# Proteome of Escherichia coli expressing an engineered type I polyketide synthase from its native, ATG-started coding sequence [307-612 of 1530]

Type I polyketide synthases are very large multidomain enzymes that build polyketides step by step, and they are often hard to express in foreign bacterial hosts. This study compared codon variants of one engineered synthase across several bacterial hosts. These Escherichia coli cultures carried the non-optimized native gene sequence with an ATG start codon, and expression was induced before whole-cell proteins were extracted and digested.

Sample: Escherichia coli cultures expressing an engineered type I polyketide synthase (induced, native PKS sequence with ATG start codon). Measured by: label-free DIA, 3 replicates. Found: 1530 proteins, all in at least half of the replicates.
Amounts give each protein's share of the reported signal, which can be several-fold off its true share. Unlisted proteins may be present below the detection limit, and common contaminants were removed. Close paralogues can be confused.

symbol	description	amount (%)
eda	KHG/KDPG aldolase	0.067
can	Carbonic anhydrase 2	0.067
fabZ	3-hydroxyacyl-[acyl-carrier-protein] dehydratase FabZ	0.067
apt	Adenine phosphoribosyltransferase	0.066
potD	Spermidine/putrescine-binding periplasmic protein	0.066
basR	Transcriptional regulatory protein BasR	0.065
cysN	Sulfate adenylyltransferase subunit 1	0.065
cysS	Cysteine--tRNA ligase	0.065
arnB	UDP-4-amino-4-deoxy-L-arabinose--oxoglutarate aminotransferase	0.065
rpsT	Small ribosomal subunit protein bS20	0.064
udp	Uridine phosphorylase	0.063
ribE	6,7-dimethyl-8-ribityllumazine synthase	0.063
glmM	Phosphoglucosamine mutase	0.063
rpoZ	DNA-directed RNA polymerase subunit omega	0.063
selD	Selenide, water dikinase	0.062
iscU	Iron-sulfur cluster assembly scaffold protein IscU	0.062
ybiB	Uncharacterized protein YbiB	0.062
pckA	Phosphoenolpyruvate carboxykinase (ATP)	0.061
clpX	ATP-dependent Clp protease ATP-binding subunit ClpX	0.061
atpF	ATP synthase subunit b	0.061
ssb	Single-stranded DNA-binding protein	0.06
ibpB	Small heat shock protein IbpB	0.06
maeA	NAD-dependent malic enzyme	0.06
ruvB	Holliday junction branch migration complex subunit RuvB	0.06
osmC	Peroxiredoxin OsmC	0.059
atpE	ATP synthase subunit c	0.058
dhaK	PEP-dependent dihydroxyacetone kinase, dihydroxyacetone-binding subunit DhaK	0.058
katG	Catalase-peroxidase	0.057
pfkA	ATP-dependent 6-phosphofructokinase isozyme 1	0.057
hscA	Chaperone protein HscA	0.057
hflC	Modulator of FtsH protease HflC	0.057
rpmA	Large ribosomal subunit protein bL27	0.056
ldhA	D-lactate dehydrogenase	0.056
grxD	Glutaredoxin 4	0.056
efp	Elongation factor P	0.056
nuoB	NADH-quinone oxidoreductase subunit B	0.056
mlaD	Intermembrane phospholipid transport system binding protein MlaD	0.055
dolP	Outer membrane lipoprotein DolP	0.055
mtnN	5'-methylthioadenosine/S-adenosylhomocysteine nucleosidase	0.055
map	Methionine aminopeptidase	0.055
rhlB	ATP-dependent RNA helicase RhlB	0.055
bglX	Periplasmic beta-glucosidase	0.054
yibN	Uncharacterized protein YibN	0.054
ais	Lipopolysaccharide core heptose(II)-phosphate phosphatase	0.054
aroK	Shikimate kinase 1	0.054
hpf	Ribosome hibernation promoting factor	0.054
rpmE	Large ribosomal subunit protein bL31	0.054
murA	UDP-N-acetylglucosamine 1-carboxyvinyltransferase	0.053
yajG	Uncharacterized lipoprotein YajG	0.053
rnr	Ribonuclease R	0.053
galU	UTP--glucose-1-phosphate uridylyltransferase	0.053
fabA	3-hydroxydecanoyl-[acyl-carrier-protein] dehydratase	0.052
cyoB	Cytochrome bo(3) ubiquinol oxidase subunit 1	0.052
argB	Acetylglutamate kinase	0.052
leuC	3-isopropylmalate dehydratase large subunit	0.052
hemB	Delta-aminolevulinic acid dehydratase	0.052
nemA	N-ethylmaleimide reductase	0.051
cpxR	Transcriptional regulatory protein CpxR	0.051
ompR	DNA-binding dual transcriptional regulator OmpR	0.051
grpE	Protein GrpE	0.05
cysJ	Sulfite reductase [NADPH] flavoprotein alpha-component	0.05
pdxB	Erythronate-4-phosphate dehydrogenase	0.05
hisH	Imidazole glycerol phosphate synthase subunit HisH	0.05
prfC	Peptide chain release factor RF3	0.049
mukB	Chromosome partition protein MukB	0.049
speB	Agmatinase	0.049
purU	Formyltetrahydrofolate deformylase	0.049
acnA	Aconitate hydratase A	0.048
osmY	Osmotically-inducible protein Y	0.048
gcvP	Glycine dehydrogenase (decarboxylating)	0.048
solA	N-methyl-L-tryptophan oxidase	0.048
ycfP	UPF0227 protein YcfP	0.048
gstB	Glutathione S-transferase GstB	0.048
stpA	DNA-binding protein StpA	0.048
yidC	Membrane protein insertase YidC	0.047
rpsU	Small ribosomal subunit protein bS21	0.047
glk	Glucokinase	0.047
ydfG	NADP-dependent 3-hydroxy acid dehydrogenase YdfG	0.047
ydjA	Putative NAD(P)H nitroreductase YdjA	0.046
ybeZ	PhoH-like protein	0.046
rfbA	Glucose-1-phosphate thymidylyltransferase 1	0.046
folE	GTP cyclohydrolase 1	0.045
eptA	Phosphoethanolamine transferase EptA	0.045
gcd	Quinoprotein glucose dehydrogenase	0.045
proQ	RNA chaperone ProQ	0.045
tmaR	Pole-localizer protein TmaR	0.045
rpe	Ribulose-phosphate 3-epimerase	0.045
ghrB	Glyoxylate/hydroxypyruvate reductase B	0.045
proB	Glutamate 5-kinase	0.044
malP	Maltodextrin phosphorylase	0.044
rpiA	Ribose-5-phosphate isomerase A	0.044
rsuA	Ribosomal small subunit pseudouridine synthase A	0.044
yciK	Uncharacterized oxidoreductase YciK	0.044
pepQ	Xaa-Pro dipeptidase	0.043
ffh	Signal recognition particle protein	0.043
psd	Phosphatidylserine decarboxylase proenzyme	0.043
fre	NAD(P)H-flavin reductase	0.043
gor	Glutathione reductase	0.043
srmB	ATP-dependent RNA helicase SrmB	0.043
thrC	Threonine synthase	0.042
secB	Protein-export protein SecB	0.042
aroA	3-phosphoshikimate 1-carboxyvinyltransferase	0.042
glpD	Aerobic glycerol-3-phosphate dehydrogenase	0.042
yejK	Nucleoid-associated protein YejK	0.042
manA	Mannose-6-phosphate isomerase	0.042
mdoG	Glucans biosynthesis protein G	0.041
pspB	Phage shock protein B	0.041
add	Adenosine deaminase	0.041
kdsB	3-deoxy-manno-octulosonate cytidylyltransferase	0.04
dcrB	Inner membrane lipoprotein DcrB	0.04
dhaM	PEP-dependent dihydroxyacetone kinase, phosphoryl donor subunit DhaM	0.04
ribC	Riboflavin synthase	0.039
nfsB	Oxygen-insensitive NAD(P)H nitroreductase	0.039
zntA	Zinc/cadmium/lead-transporting P-type ATPase	0.039
ydgH	Protein YdgH	0.039
serA	D-3-phosphoglycerate dehydrogenase	0.039
mfd	Transcription-repair-coupling factor	0.039
ihfB	Integration host factor subunit beta	0.038
hflK	Modulator of FtsH protease HflK	0.038
fumA/fumB	Fumarate hydratase class I, aerobic	0.038
yeiP	Elongation factor P-like protein	0.038
rsmG	Ribosomal RNA small subunit methyltransferase G	0.038
wrbA	NAD(P)H dehydrogenase (quinone)	0.038
dnaJ	Chaperone protein DnaJ	0.038
ygiN	Probable quinol monooxygenase YgiN	0.037
nfuA	Fe/S biogenesis protein NfuA	0.037
yfeX	Dye-decolorizing peroxidase YfeX	0.037
lpp	Major outer membrane lipoprotein Lpp	0.037
hisI	Histidine biosynthesis bifunctional protein HisIE	0.037
metL	Bifunctional aspartokinase/homoserine dehydrogenase 2	0.037
degQ	Periplasmic pH-dependent serine endoprotease DegQ	0.036
folC	Dihydrofolate synthase/folylpolyglutamate synthase	0.036
dxs	1-deoxy-D-xylulose-5-phosphate synthase	0.036
yhgF	Protein YhgF	0.036
yadG	Uncharacterized ABC transporter ATP-binding protein YadG	0.036
cyoA	Cytochrome bo(3) ubiquinol oxidase subunit 2	0.036
yfiF	Uncharacterized tRNA/rRNA methyltransferase YfiF	0.036
ligA	DNA ligase	0.035
tldD	Metalloprotease TldD	0.035
metE	5-methyltetrahydropteroyltriglutamate--homocysteine methyltransferase	0.035
lptB	Lipopolysaccharide export system ATP-binding protein LptB	0.035
maeB	NADP-dependent malic enzyme	0.035
rbfA	30S ribosome-binding factor	0.035
yicH	AsmA family protein YicH	0.035
cysB	HTH-type transcriptional regulator CysB	0.034
hslV	ATP-dependent protease subunit HslV	0.034
purB	Adenylosuccinate lyase	0.034
thrA	Bifunctional aspartokinase/homoserine dehydrogenase 1	0.034
zapB	Cell division protein ZapB	0.034
rpsN	Small ribosomal subunit protein uS14	0.034
ltaE	Low specificity L-threonine aldolase	0.034
lpoA	Penicillin-binding protein activator LpoA	0.034
ribB	3,4-dihydroxy-2-butanone 4-phosphate synthase	0.034
glgB	1,4-alpha-glucan branching enzyme GlgB	0.034
yggX	Probable Fe(2+)-trafficking protein	0.034
glmU	Bifunctional protein GlmU	0.034
polA	DNA polymerase I	0.033
yhjJ	Protein YhjJ	0.033
minE	Cell division topological specificity factor	0.033
sseA	3-mercaptopyruvate sulfurtransferase	0.033
yihD	Protein YihD	0.033
uvrB	UvrABC system protein B	0.033
acuI	Probable acrylyl-CoA reductase AcuI	0.033
rapZ	RNase adapter protein RapZ	0.033
dnaN	Beta sliding clamp	0.032
bamD	Outer membrane protein assembly factor BamD	0.032
fur	Ferric uptake regulation protein	0.032
sohB	Probable protease SohB	0.032
ftsY	Signal recognition particle receptor FtsY	0.032
dkgA	Methylglyoxal reductase DkgA	0.032
gltB	Glutamate synthase [NADPH] large chain	0.032
cmk	Cytidylate kinase	0.031
hemX	Protein HemX	0.031
pmbA	Metalloprotease PmbA	0.031
glpR	Glycerol-3-phosphate regulon repressor	0.031
pyrH	Uridylate kinase	0.031
dnaX	DNA polymerase III subunit tau	0.031
prfB	Peptide chain release factor RF2	0.031
yggE	Uncharacterized protein YggE	0.031
ydgJ	Uncharacterized oxidoreductase YdgJ	0.031
argE	Acetylornithine deacetylase	0.031
dsbA	Thiol:disulfide interchange protein DsbA	0.03
rsmI	Ribosomal RNA small subunit methyltransferase I	0.03
lptD	LPS-assembly protein LptD	0.03
ygiW	Protein YgiW	0.03
narL	Nitrate/nitrite response regulator protein NarL	0.03
speG	Spermidine N(1)-acetyltransferase	0.03
ycaO	Ribosomal protein S12 methylthiotransferase accessory factor YcaO	0.03
lipA	Lipoyl synthase	0.03
rsmH	Ribosomal RNA small subunit methyltransferase H	0.03
dapE	Succinyl-diaminopimelate desuccinylase	0.03
rlmN	Dual-specificity RNA methyltransferase RlmN	0.03
atpC	ATP synthase epsilon chain	0.029
rimP	Ribosome maturation factor RimP	0.029
pepP	Xaa-Pro aminopeptidase	0.029
hxpB	Hexitol phosphatase B	0.029
pflA	Pyruvate formate-lyase 1-activating enzyme	0.029
cysD	Sulfate adenylyltransferase subunit 2	0.029
gdhA	NADP-specific glutamate dehydrogenase	0.029
hpt	Hypoxanthine phosphoribosyltransferase	0.029
pstS	Phosphate-binding protein PstS	0.029
kbp	Potassium binding protein Kbp	0.029
infA	Translation initiation factor IF-1	0.029
dnaA	Chromosomal replication initiator protein DnaA	0.029
fucU	L-fucose mutarotase	0.029
prc	Tail-specific protease	0.028
pdxJ	Pyridoxine 5'-phosphate synthase	0.028
proC	Pyrroline-5-carboxylate reductase	0.028
yaeH	UPF0325 protein YaeH	0.028
sthA	Soluble pyridine nucleotide transhydrogenase	0.028
dksA	RNA polymerase-binding transcription factor DksA	0.028
yecA	Uncharacterized protein YecA	0.028
moeA	Molybdopterin molybdenumtransferase	0.027
mlaA	Intermembrane phospholipid transport system lipoprotein MlaA	0.027
rdgC	Recombination-associated protein RdgC	0.027
argD	Acetylornithine/succinyldiaminopimelate aminotransferase	0.027
yeaD	Putative glucose-6-phosphate 1-epimerase	0.027
tesA	Thioesterase 1/protease 1/lysophospholipase L1	0.027
plsB	Glycerol-3-phosphate acyltransferase	0.027
trmB	tRNA (guanine-N(7)-)-methyltransferase	0.027
mtlA	PTS system mannitol-specific EIICBA component	0.027
yiaF	Uncharacterized protein YiaF	0.027
uspE	Universal stress protein E	0.027
aroD	3-dehydroquinate dehydratase	0.027
mpl	UDP-N-acetylmuramate--L-alanyl-gamma-D-glutamyl-meso-2,6-diaminoheptandioate ligase	0.026
yciO	Uncharacterized protein YciO	0.026
mlaF	Intermembrane phospholipid transport system ATP-binding protein MlaF	0.026
yhbY	RNA-binding protein YhbY	0.026
glgC	Glucose-1-phosphate adenylyltransferase	0.026
rlmI	Ribosomal RNA large subunit methyltransferase I	0.026
yicC	Endoribonuclease YicC	0.026
pssA	CDP-diacylglycerol--serine O-phosphatidyltransferase PssA	0.026
mnmA	tRNA-specific 2-thiouridylase MnmA	0.026
nuoI	NADH-quinone oxidoreductase subunit I	0.025
arnC	Undecaprenyl-phosphate 4-deoxy-4-formamido-L-arabinose transferase	0.025
cpdB	2',3'-cyclic-nucleotide 2'-phosphodiesterase/3'-nucleotidase	0.025
ybaB	Nucleoid-associated protein YbaB	0.025
gcvT	Aminomethyltransferase	0.025
yqgE	UPF0301 protein YqgE	0.025
pntA	NAD(P) transhydrogenase subunit alpha	0.025
rodZ	Cytoskeleton protein RodZ	0.025
ftsA	Cell division protein FtsA	0.024
nusB	Transcription antitermination protein NusB	0.024
guaC	GMP reductase	0.024
galF	UTP--glucose-1-phosphate uridylyltransferase	0.024
gatZ/kbaZ	D-tagatose-1,6-bisphosphate aldolase subunit GatZ	0.024
yoaB	RutC family protein YoaB	0.024
zapD	Cell division protein ZapD	0.024
ppsR	Phosphoenolpyruvate synthase regulatory protein	0.024
tcyP	L-cystine transporter TcyP	0.024
pyrF	Orotidine 5'-phosphate decarboxylase	0.023
prmB	Ribosomal protein uL3 glutamine methyltransferase	0.023
relA	GTP pyrophosphokinase	0.023
lolB	Outer-membrane lipoprotein LolB	0.023
dcp	Dipeptidyl carboxypeptidase	0.023
zipA	Cell division protein ZipA	0.023
uvrD	DNA helicase II	0.023
bfr	Bacterioferritin	0.023
folX	Dihydroneopterin triphosphate 2'-epimerase	0.023
ycbX	Uncharacterized protein YcbX	0.023
artI	Putative ABC transporter arginine-binding protein 2	0.023
yecD	Isochorismatase family protein YecD	0.023
dld	Quinone-dependent D-lactate dehydrogenase	0.023
xthA	Exodeoxyribonuclease III	0.023
betB	Betaine aldehyde dehydrogenase	0.023
suhB	Nus factor SuhB	0.023
chrR	Quinone reductase	0.023
cmoA	Carboxy-S-adenosyl-L-methionine synthase	0.022
tolQ	Tol-Pal system protein TolQ	0.022
carA	Carbamoyl phosphate synthase small chain	0.022
murE	UDP-N-acetylmuramoyl-L-alanyl-D-glutamate--2,6-diaminopimelate ligase	0.022
yidA	Sugar phosphatase YidA	0.022
msbA	ATP-dependent lipid A-core flippase	0.022
iscR	HTH-type transcriptional regulator IscR	0.022
ddlB	D-alanine--D-alanine ligase B	0.022
lpoB	Penicillin-binding protein activator LpoB	0.022
ybgI	GTP cyclohydrolase 1 type 2 homolog	0.022
nudE	ADP compounds hydrolase NudE	0.022
yfgM	Ancillary SecYEG translocon subunit	0.022
hemY	Protein HemY	0.022
murG	UDP-N-acetylglucosamine--N-acetylmuramyl-(pentapeptide) pyrophosphoryl-undecaprenol N-acetylglucosamine transferase	0.022
hemN	Oxygen-independent coproporphyrinogen III oxidase	0.022
ppk	Polyphosphate kinase	0.022
wzzB	Chain length determinant protein	0.021
gshA	Glutamate--cysteine ligase	0.021
secY	Protein translocase subunit SecY	0.021
pdxH	Pyridoxine/pyridoxamine 5'-phosphate oxidase	0.021
hdhA	7alpha-hydroxysteroid dehydrogenase	0.021
ychN	Protein YchN	0.021
rpmF	Large ribosomal subunit protein bL32	0.021
tas	Protein tas	0.021
yqjD	Uncharacterized protein YqjD	0.021
ybeD	UPF0250 protein YbeD	0.021
yhiI	Uncharacterized protein YhiI	0.021
pth	Peptidyl-tRNA hydrolase	0.021
seqA	Negative modulator of initiation of replication	0.021
trhP	tRNA hydroxylation protein P	0.021
maoP	Macrodomain Ori protein	0.021
speC	Constitutive ornithine decarboxylase	0.021
hemC	Porphobilinogen deaminase	0.02
grxC	Glutaredoxin 3	0.02
thiI	tRNA sulfurtransferase	0.02
hcxB	Hydroxycarboxylate dehydrogenase B	0.02
ybiS/erfK	Probable L,D-transpeptidase YbiS	0.02
fdoG	Formate dehydrogenase-O major subunit	0.02
yggL	Uncharacterized protein YggL	0.02